**Gallus gallus VWFA domain-containing protein (CACNA2D2)**

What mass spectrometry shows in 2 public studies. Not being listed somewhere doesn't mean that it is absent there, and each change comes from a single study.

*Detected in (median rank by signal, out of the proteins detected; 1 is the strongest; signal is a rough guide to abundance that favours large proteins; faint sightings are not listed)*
brain	rank 1500 of 6300 (1 study)

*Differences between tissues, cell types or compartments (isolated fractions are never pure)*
migrasomes (collagen) vs cell body [Gallus gallus embryo cells]: 3.2-fold higher (n=3)
migrasomes (trypsin) vs cell body [Gallus gallus embryo cells]: 2.5-fold higher (n=2)